**Two pore calcium channel protein 1 (Tpcn1), Rattus norvegicus [Q9WTN5]**

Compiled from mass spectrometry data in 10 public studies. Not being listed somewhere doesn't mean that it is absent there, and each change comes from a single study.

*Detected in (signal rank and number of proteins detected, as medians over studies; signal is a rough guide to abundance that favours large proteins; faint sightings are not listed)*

trigeminal ganglion	no. 1700 of 4800 (1 study)
glomerulus	no. 1900 of 6200 (1 study)
kidney tubules	no. 2100 of 5900 (1 study)
spinal cord	no. 3500 of 6000 (2 studies, 3100 to 4000)
heart	no. 4500 of 6700 (1 study)
neurointermediate lobe of pituitary	no. 4900 of 7000 (1 study)

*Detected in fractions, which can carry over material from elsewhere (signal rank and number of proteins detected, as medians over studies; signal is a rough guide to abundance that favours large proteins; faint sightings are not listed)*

L6 myoblasts, membranes	no. 1300 of 6200 (1 study)

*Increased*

angiotumoroid (tumor cells plus microvascular fragments) vs tumor cell spheroid, in angiotumoroids of primary rat breast tumor cells co-cultured with adipose-derived microvascular fragments in low-attachment culture vs spheroids of primary rat breast tumor cells grown in low-attachment culture: 2.9-fold (n=4)

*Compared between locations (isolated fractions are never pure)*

nucleus vs total lysate, in Rattus norvegicus INS-1E cells: 4.4-fold higher (n=3)

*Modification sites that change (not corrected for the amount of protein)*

T806 phosphorylation (Q9WTN5): DNP vs untreated, in differentiated rat L6 myotubes: 2.1-fold lower (n=4)
T806 phosphorylation (Q9WTN5): hyperosmotic stress vs untreated, in differentiated rat L6 myotubes: 5.5-fold lower (n=3)